## Homo sapiens Low-density lipoprotein receptor-related protein 2 (LRP2)

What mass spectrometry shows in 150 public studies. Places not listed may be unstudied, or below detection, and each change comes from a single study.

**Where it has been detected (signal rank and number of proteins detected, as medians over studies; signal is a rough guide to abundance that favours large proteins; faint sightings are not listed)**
• tubulointerstitium: no. 2 of 1300 (1 study)
• kidney tubulointerstitium: no. 5 of 6800 (1 study)
• kidney cortex: no. 14 of 4600 (2 studies, 4 to 24)
• mammary xenograft tumor (Homo sapiens with Mus musculus): no. 89 of 8100 (1 study)
• kidney tubules: no. 81 of 5000 (1 study)
• hepatic progenitor cells: no. 85 of 3400 (1 study)
• kidney: no. 86 of 2700 (10 studies, middle half 38 to 140)
• urine: no. 66 of 730 (15 studies, middle half 46 to 170)
• trophoblast stem cells: no. 180 of 5200 (2 studies, 35 to 330)
• placental villi: no. 260 of 3200 (1 study)
• placental villi (Homo sapiens with Zika virus): no. 330 of 3200 (1 study)
• aqueous humor: no. 190 of 740 (6 studies, 120 to 480)
• embryo: no. 280 of 1200 (1 study)
• vitreous humor: no. 240 of 640 (3 studies, 230 to 420)
• iPSC-derived neural cells: no. 860 of 8300 (1 study)
• maternal-fetal contact region: no. 410 of 1200 (1 study)
• induced hepatocytes: no. 1100 of 5900 (1 study)
• differentiated neural progenitor cells: no. 1100 of 5900 (1 study)
• ACH-3P cells: no. 740 of 2600 (1 study)
• HEK293 Flp-In cells: no. 1400 of 8400 (1 study)
• NCI-H1568 cells: no. 1400 of 7200 (1 study)
• Caco-2 cells: no. 1300 of 5200 (5 studies, 280 to 3700)
• foreskin fibroblasts: no. 1700 of 9000 (1 study)
• thyroid: no. 860 of 1900 (3 studies, 360 to 960)
• placenta barrier model: no. 1900 of 7000 (1 study)
• Calu-3 cells: no. 2100 of 7400 (1 study)
• Calu-3 cells (Homo sapiens with Severe acute respiratory syndrome coronavirus 2): no. 2100 of 7400 (1 study)
• iPSC-derived midbrain progenitor cells: no. 2000 of 6700 (1 study)
• thyroid gland: no. 1600 of 4100 (2 studies, 1300 to 1800)
• kidney organoids: no. 1600 of 3800 (2 studies, 890 to 2300)
• hepatocyte-like cells: no. 1500 of 3300 (1 study)
• UMRC-2 cells: no. 1300 of 2400 (1 study)
• Caco-2 cells (Homo sapiens with Severe acute respiratory syndrome coronavirus 2): no. 1900 of 5100 (4 studies, 1300 to 3200)
• soleus muscle: no. 1600 of 3600 (1 study)
• neural stem cells: no. 2500 of 8400 (2 studies, 810 to 4300)
• SKM-1 cells: no. 2200 of 6000 (1 study)
• iPSC-derived neuronal cells: no. 2700 of 7600 (1 study)
• iPSC-derived astrocytes (Homo sapiens with JC polyomavirus): no. 2700 of 7600 (1 study)
• embryoid bodies: no. 2600 of 7200 (1 study)
• retinal pigment epithelium: no. 2700 of 7100 (1 study)
• embryonic stem cells: no. 3100 of 9300 (2 studies, 1700 to 4400)
• Ishikawa cells: no. 2100 of 3900 (1 study)
• HL-60 cells: no. 2100 of 3800 (1 study)
• iPSC-derived retinal pigment epithelium: no. 3200 of 7600 (1 study)
• RS4;11 cells: no. 2800 of 5800 (1 study)
• brain: no. 2900 of 6300 (1 study)
• UT-7 cells: no. 2900 of 5900 (1 study)
• iPSC-derived astrocytes: no. 3200 of 6900 (3 studies, 2500 to 4300)
• iPSC-derived cardiac cells: no. 3200 of 6800 (1 study)
• cardiac organoids: no. 3400 of 6600 (1 study)
• trophectoderm-like cells: no. 4100 of 8600 (1 study)
• melanoma cells: no. 4000 of 7400 (1 study)
• fibroblasts (Homo sapiens with human cytomegalovirus): no. 3800 of 6600 (1 study)
• Huh7 cells (Homo sapiens with Severe acute respiratory syndrome coronavirus 2): no. 3700 of 5900 (2 studies, 2000 to 5300)
• substantia nigra: no. 3500 of 5200 (1 study)
• white matter: no. 4000 of 6900 (1 study)
• stem cell-derived cerebral organoids: no. 3600 of 5600 (1 study)
• HEK293 cells: no. 4500 of 8800 (4 studies, 3000 to 5700)
• HaCaT cells: no. 4000 of 6600 (1 study)
• MDA-MB-468 cells: no. 5200 of 11000 (1 study)
• HaCaT cells (Homo sapiens with Human alphaherpesvirus 1): no. 4100 of 6600 (1 study)
• MDA-MB-231 cells: no. 4300 of 7000 (2 studies, 2700 to 5800)
• induced pluripotent stem cells: no. 4300 of 7200 (3 studies, 2000 to 4400)
• HCT116 cells: no. 5300 of 11000 (1 study)
• choroid plexus organoids: no. 4200 of 6300 (1 study)
• SK-MEL-28 cells: no. 5500 of 11000 (1 study)
• cerebral organoids: no. 4600 of 7300 (2 studies, 4500 to 4600)
• WM239A cells: no. 4600 of 7200 (1 study)
• colon organoids: no. 4800 of 7400 (1 study)
• Flp-In T-REx 293 cells: no. 5100 of 8300 (1 study)
• transplanted colon organoids: no. 4700 of 6700 (1 study)
• T-REx-293 cells: no. 5500 of 8900 (1 study)
• lung: no. 5800 of 9800 (2 studies, 4400 to 7300)
• iPSC-derived cardiomyocytes: no. 6200 of 11000 (1 study)
• Huh7 cells: no. 5200 of 7600 (1 study)
• 293T cells: no. 5200 of 7600 (1 study)

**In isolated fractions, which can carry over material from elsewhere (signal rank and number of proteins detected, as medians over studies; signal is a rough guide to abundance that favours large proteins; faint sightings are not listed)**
• retinal pigment epithelium, mitochondria-enriched fraction: no. 7 of 4100 (1 study)
• kidney tubulointerstitium, cellular fraction: no. 38 of 2000 (1 study)
• glomerulus, cellular fraction: no. 60 of 2300 (1 study)
• urine, extracellular vesicles: no. 66 of 960 (8 studies, middle half 46 to 170)
• kidney tubulointerstitium, extracellular matrix-enriched fraction: no. 140 of 1500 (1 study)
• kidney organoids, extracellular matrix: no. 520 of 3500 (1 study)
• cerebral organoids, extracellular vesicles: no. 320 of 1300 (1 study)
• glomerulus, extracellular matrix-enriched fraction: no. 310 of 1100 (1 study)
• T128 cells, cell surface: no. 500 of 2800 (1 study)
• iPSC-derived astrocytes, culture medium: no. 860 of 3100 (1 study)
• angular gyrus, sarkosyl-insoluble fraction: no. 2100 of 7500 (1 study)

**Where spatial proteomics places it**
• nucleus (UniProt gives apical cell membrane and endosome lumen): NCI-H1975 cells

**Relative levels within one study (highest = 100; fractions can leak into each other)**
• HCC70 cells 100, HCC1937 cells 60, LCC2 cells 59, HCC1954 cells 51, down to MCF7 cells 40
• embryoid bodies 100, induced pluripotent stem cells 37, foreskin fibroblasts 26
• embryoid bodies 100, foreskin fibroblasts 44, embryonic stem cells 41
• embryoid bodies 100, embryonic stem cells 27, foreskin fibroblasts 27
• UT-7 cells 100, RS4;11 cells 97, SKM-1 cells 79, PLB-985 cells 18
• SK-MEL-1 cells 100, SK-MEL-3 cells 72, G-361 cells 69, A375 cells 64, down to SH-4 cells 31

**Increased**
• term vs second trimester gestation, in extracellular vesicles isolated from human amniotic fluid: 7.9× (n=6)
• ancestral SARS-CoV-2 (7 days) vs not infected, in human Calu-3 lung adenocarcinoma cells: 1.4× (n=3)
• 14 days of differentiation (PBS) vs undifferentiated, in human neural stem cells differentiated in culture for 14 days vs human neural stem cells in culture: 1.8× (n=3)
• embryoid bodies vs iPSCs, in embryoid bodies differentiated from human hi12 iPSCs vs human hi12 induced pluripotent stem cells: 2.4× (n=3)
• embryoid body differentiation vs undifferentiated stem cells, in embryoid bodies differentiated from human H9 embryonic stem cells vs human H9 embryonic stem cells: 2.4× (n=3)
• embryoid body differentiation vs undifferentiated stem cells, in embryoid bodies differentiated from human HS980 embryonic stem cells vs human HS980 embryonic stem cells: 3.7× (n=3)
• induced hepatocytes vs iPSCs, both control, in induced hepatocytes differentiated from human iPSCs in culture vs human induced pluripotent stem cells: 2.1× (n=5)
• day 14 of neuronal induction vs undifferentiated iPSCs, in human iPSC-derived cells carrying doxycycline-inducible NGN2, cultured feeder-free: quantified only in Day 14 neurons (n=3)
• iPSC 201B7 vs parental dermal fibroblasts, in human induced pluripotent stem cells 201B7 vs human dermal fibroblasts HDF1388 in culture: quantified only in iPSC (n=3)
• day 17 of differentiation vs day 0, in human induced pluripotent stem cells differentiated into keratinocytes in culture: 1.8× (n=5)
• day 9 of differentiation vs day 0 iPSCs, in human Ff-I01 iPSCs differentiated into hepatocyte-like cells in 2D culture: 2.3× (n=3)
• day 11 of differentiation vs day 0 iPSCs, in human Ff-I01 iPSCs differentiated into hepatocyte-like cells in 2D culture: 14× (n=3)
• day 13 of differentiation vs day 0 iPSCs, in human Ff-I01 iPSCs differentiated into hepatocyte-like cells in 2D culture: 31× (n=3)
• day 17 of differentiation vs day 0 iPSCs, in human Ff-I01 iPSCs differentiated into hepatocyte-like cells in 2D culture: 7.4× (n=2)
• day 21 of differentiation vs day 0 iPSCs, in human Ff-I01 iPSCs differentiated into hepatocyte-like cells in 2D culture: 2.3× (n=3)
• tamoxifen-resistant (TAMR) vs parental, both serum-starved and unstimulated, in human MCF7 breast cancer cells: quantified only in TAMR 0 min (n=3)
• tamoxifen-resistant (TAMR) cells with 4-hydroxytamoxifen vs parental cells in normal medium, in human MCF7 breast cancer cells: quantified only in TAMR (n=3)
• day 3 vs day 0 of neuronal induction, 2D culture, in human ReNcell neural stem cells differentiated into neurons: 2× (n=2)
• day 8 vs day 0 of neuronal induction, 2D culture, in human ReNcell neural stem cells differentiated into neurons: 2.1× (n=2)
• day 18 vs day 0 of neuronal induction, 2D culture, in human ReNcell neural stem cells differentiated into neurons: 1.6× (n=2)
• day 3 vs day 0 of neuronal induction, 3D culture, in human ReNcell neural stem cells differentiated into neurons: 2.7× (n=2); this study has 2 more such comparisons
• 4 days vs 0 min of differentiation, in human pluripotent stem cells differentiating into cerebral organoids: 2.3× (n=4)
• 8 days vs 0 min of differentiation, in human pluripotent stem cells differentiating into cerebral organoids: 2.5× (n=4)
• 2% DMSO vs N2B27 medium without DMSO, in human naive pluripotent stem cells differentiated in 2D culture toward trophectoderm: 4.4×

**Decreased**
• osteogenic induction for 14 days vs growth medium (day 0), mock control cells, in human ASC/TERT1 adipose-derived mesenchymal stem cells carrying an empty vector: 1.8× (n=3)
• TNFa-mix vs untreated, in human Caco-2 cells: 2.1× (n=6)
• AAV5 triple transfection (72 h) vs mock transfection, in human FreeStyle 293-F (HEK293) suspension cells: 2.1× (n=3)
• hypoxia (1% O2, 1 week) vs normoxia (21% O2), in human HEK293 wild-type cells: quantified only in Normoxia (n=3)
• MLN4924 (2 µM, 24 h) vs DMSO, in human HEK293T cells: 1.6× (n=3)
• MARCHF6 knockout vs non-targeting control, in human HEK293T cells: 1.4× (n=3)
• HNF4A DNA-binding domain deletion vs wild type, at day 9, in hepatic progenitor cells (day 9 of differentiation) derived from human embryonic stem cells: 2800× (n=4)
• HNF4A SUMO consensus motif mutant (K365R, D367A) vs wild type, at day 9, in hepatic progenitor cells (day 9 of differentiation) derived from human embryonic stem cells: 2.6× (n=4)
• HNF4A DNA-binding domain deletion vs wild type, at day 16, in immature hepatocytes (day 16 of differentiation) derived from human embryonic stem cells: 6.6× (n=4)
• Zika virus infection vs mock, in empty-vector control cells, in human Huh7.5 hepatoma cells transduced with lentivirus: 9.7× (n=4)
• dengue virus 2 infection vs mock, in empty-vector control cells, in human Huh7.5 hepatoma cells transduced with lentivirus: 11× (n=5)
• day 60 vs day 5 of maturation, cTnC D65A mutant, in human iPSC-derived cardiomyocytes: 10× (n=3)
• passage 0 vs day 17 of differentiation, in human induced pluripotent stem cells differentiated into keratinocytes in culture: 1.9× (n=5)
• 1000 nM PTN vs untreated, in human iPSC-derived microglia-like cells: 1.8× (n=4)
• chromophobe renal cell carcinoma tumour vs adjacent healthy kidney tissue, in adjacent non-tumour kidney tissue from patients with chromophobe renal cell carcinoma: 980× (n=10)
• hypoxia (1% O2, 48 h) vs normoxia at day 20, in iPSC-derived kidney organoids at day 20 of differentiation: 1.8× (n=4)
• day 34 vs day 22 of differentiation, in kidney organoids differentiated from human induced pluripotent stem cells: 520× (n=3)
• squamous cell carcinoma vs adenocarcinoma, in early-stage non-small cell lung cancer tumours: 1.4× (n=32)
• 12 h after enzymatic dissociation vs undissociated monolayer, in human induced pluripotent stem cell-derived retinal pigment epithelium monolayers: 1.6× (n=3)
• 48 h after enzymatic dissociation vs undissociated monolayer, in human induced pluripotent stem cell-derived retinal pigment epithelium monolayers: 2× (n=3)
• BAP1 overexpression vs control, in trophoblast organoids derived from human trophoblast stem cells: 1.5× (n=3)
• CKD stage 5 vs healthy controls, in urine of adult people: 14× (n=6)
• CKD stage 5 vs CKD stage 1, in urine of adult people: 16× (n=9)

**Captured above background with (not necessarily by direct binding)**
• CAR-BirA BioID vs control construct, in streptavidin pull-downs from human 16HBE bronchial epithelial cells: quantified only in CAR-BirA (n=4)
• TurboID-TMEM192 vs cytosolic TurboID-NES, both after starvation and replenishment, in streptavidin pull-downs of biotinylated proteins from human Flp-In T-REx 293 cells expressing TurboID fusions: quantified only in TMEM192 replenished (n=3)
• biotinylated glycoproteins vs non-biotinylated background, parental cells, in culture medium of human 293T cells: quantified only in PAR secretome (n=4)
• biotinylated glycoproteins vs non-biotinylated background, TECPR2 mutant cells, in culture medium of human 293T cells: quantified only in MUT secretome (n=4)
• miniTurbo-CSNK1G2 (30 min biotin) vs miniTurbo-V5 alone (60 min biotin), in streptavidin pull-downs from human HEK293T cells: quantified only in CK1γ2 bait (n=3)
• miniTurbo-CSNK1G3 (30 min biotin) vs miniTurbo-V5 alone (60 min biotin), in streptavidin pull-downs from human HEK293T cells: quantified only in CK1γ3 bait (n=3)
• endosome APEX2 (2xFYVE) vs cytosolic APEX2 (NES), in streptavidin pull-downs of APEX2-biotinylated proteins from human HEK293T cells: 9.4× (n=3)
• late endosome/lysosome APEX2 (LAMTOR1) vs cytosolic APEX2 (NES), in streptavidin pull-downs of APEX2-biotinylated proteins from human HEK293T cells: 18× (n=3)
• StcE E447D pull-down vs unenriched lysate, in StcE E447D mucin pull-downs from human OVCAR-3 ovarian cancer cell lysate vs human OVCAR-3 ovarian cancer cell lysate: 780× (n=3)

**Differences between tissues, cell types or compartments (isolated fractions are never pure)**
• nucleus vs cytosol, in human neural stem cells: 2.2× higher (n=4)

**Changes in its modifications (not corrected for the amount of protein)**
• S1587 and/or T1590 phosphorylation (P98164): 4 days vs 0 min of differentiation, in human pluripotent stem cells differentiating into cerebral organoids: 1.4× higher (n=4)
• S1587 and/or T1590 phosphorylation (P98164): 8 days vs 0 min of differentiation, in human pluripotent stem cells differentiating into cerebral organoids: 1.4× higher (n=4)
• S4569 phosphorylation (P98164): 10% serum (10 min) vs untreated, in human BT-474 cells: 3× higher (n=4)
• S4616 phosphorylation (P98164): 1 day vs 0 min of differentiation, in human pluripotent stem cells differentiating into cerebral organoids: 1.6× higher (n=4)
• S4616 phosphorylation (P98164): 4 days vs 0 min of differentiation, in human pluripotent stem cells differentiating into cerebral organoids: 3.6× higher (n=4)
• S4616 phosphorylation (P98164): 8 days vs 0 min of differentiation, in human pluripotent stem cells differentiating into cerebral organoids: 3.8× higher (n=4)
• S4618 phosphorylation (P98164): 8 days vs 0 min of differentiation, in human pluripotent stem cells differentiating into cerebral organoids: 2.5× higher (n=4)
• T4612 phosphorylation (P98164): 1 day vs 0 min of differentiation, in human pluripotent stem cells differentiating into cerebral organoids: 1.6× higher (n=4)
• T4612 phosphorylation (P98164): 4 days vs 0 min of differentiation, in human pluripotent stem cells differentiating into cerebral organoids: 3.3× higher (n=4)
• T4612 phosphorylation (P98164): 8 days vs 0 min of differentiation, in human pluripotent stem cells differentiating into cerebral organoids: 3.6× higher (n=4)